**TG 18:0_38:2**

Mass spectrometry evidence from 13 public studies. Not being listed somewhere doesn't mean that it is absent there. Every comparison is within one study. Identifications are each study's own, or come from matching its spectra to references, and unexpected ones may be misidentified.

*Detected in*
blood plasma (Homo sapiens)  3 studies
liver (Mus musculus)  2 studies
blood serum (Homo sapiens)  1 study
umbilical cord blood plasma (Homo sapiens)  1 study
MCF-7 cells (Homo sapiens)  1 study
T-47D cells (Homo sapiens)  1 study
A549 cells (Homo sapiens)  1 study
T3M4 cells (Homo sapiens)  1 study
bone marrow-derived macrophages (Mus musculus)  1 study
liver tumor (Mus musculus)  1 study
white adipose tissue (Myotis lucifugus)  1 study

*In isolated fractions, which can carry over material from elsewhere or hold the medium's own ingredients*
SH-SY5Y cells, endolysosomes (Homo sapiens)  1 study

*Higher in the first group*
acetylated LDL preload vs untreated, in bone marrow-derived macrophages from male C57BL/6J mice: 6.6-fold (n=4)
TLR3 ligand (48 h) vs untreated, in bone marrow-derived macrophages from male C57BL/6J mice: 17-fold (n=4)
TLR4 ligand (48 h) vs untreated, in bone marrow-derived macrophages from male C57BL/6J mice: 23-fold (n=4)
TLR7 ligand (48 h) vs untreated, in bone marrow-derived macrophages from male C57BL/6J mice: 2.1-fold (n=4); this study has 3 more such comparisons
TLR3 ligand (24 h) vs untreated, in bone marrow-derived macrophages differentiated in culture from C57BL/6J mice: 3.1-fold (n=4)
TLR4 ligand (24 h) vs untreated, in bone marrow-derived macrophages differentiated in culture from C57BL/6J mice: 2.9-fold (n=4)
TLR3 ligand (48 h) vs untreated, in bone marrow-derived macrophages differentiated in culture from C57BL/6J mice: 10-fold (n=4)
TLR4 ligand (48 h) vs untreated, in bone marrow-derived macrophages differentiated in culture from C57BL/6J mice: 9.2-fold (n=4)
TLR7 ligand (48 h) vs untreated, in bone marrow-derived macrophages differentiated in culture from C57BL/6J mice: 2.1-fold (n=4)
TLR2 ligand (48 h) vs untreated, wild type, in bone marrow-derived macrophages from C57BL/6J mice: 1.9-fold (n=4)
TLR3 ligand (48 h) vs untreated, wild type, in bone marrow-derived macrophages from C57BL/6J mice: 8.2-fold (n=3)
TLR4 ligand (48 h) vs untreated, wild type, in bone marrow-derived macrophages from C57BL/6J mice: 9.1-fold (n=4)
TLR2 ligand (48 h) vs untreated, TRIF knockout, in bone marrow-derived macrophages from C57BL/6J mice: 1.9-fold (n=4)
TLR4 ligand (48 h) vs untreated, TRIF knockout, in bone marrow-derived macrophages from C57BL/6J mice: 3.7-fold (n=3)
TLR2 ligand (48 h) vs untreated, in bone marrow-derived macrophages from C57BL/6J mice: 1.9-fold (n=4)
TLR3 ligand (48 h) vs untreated, in bone marrow-derived macrophages from C57BL/6J mice: 22-fold (n=4)
TLR4 ligand (48 h) vs untreated, in bone marrow-derived macrophages from C57BL/6J mice: 10-fold (n=4)
TLR7 ligand (48 h) vs untreated, in bone marrow-derived macrophages from C57BL/6J mice: 5.6-fold (n=4); this study has 2 more such comparisons
TLR3 ligand vs untreated, in bone marrow-derived macrophages from C57BL/6J mice, wild-type: 8.4-fold (n=4)
TLR4 ligand vs untreated, in bone marrow-derived macrophages from C57BL/6J mice, wild-type: 3.7-fold (n=4)
TLR4 ligand plus interferon-gamma vs untreated, in bone marrow-derived macrophages from C57BL/6J mice, wild-type: 5.5-fold (n=4)
TLR4 ligand plus interferon-gamma vs untreated, in IFNAR knockout cells, in bone marrow-derived macrophages from C57BL/6J mice, IFNAR knockout: 2.9-fold (n=4)
high fat diet vs control diet, both PBS injected, in liver of adult male C57BL/6N mice: 10-fold (n=4)
chronic 10% CCl4 vs olive oil control, in liver of adult male mice: 2.4-fold (n=6)
palbociclib (200 nM, 7 days) vs DMSO, in human MCF-7 breast cancer cells: 2.4-fold (n=4)
giredestrant plus palbociclib (7 days) vs DMSO, in human MCF-7 breast cancer cells: 4.9-fold (n=4)

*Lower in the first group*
doxycycline vs no doxycycline, luciferase construct, in human A549 lung cancer cells with doxycycline-inducible NRF2 shRNA and rescue construct: 1.5-fold (n=4)
giredestrant (1 nM, 7 days) vs DMSO, in human T-47D breast cancer cells: 2.1-fold (n=4)
giredestrant plus palbociclib (7 days) vs DMSO, in human T-47D breast cancer cells: 3.3-fold (n=4)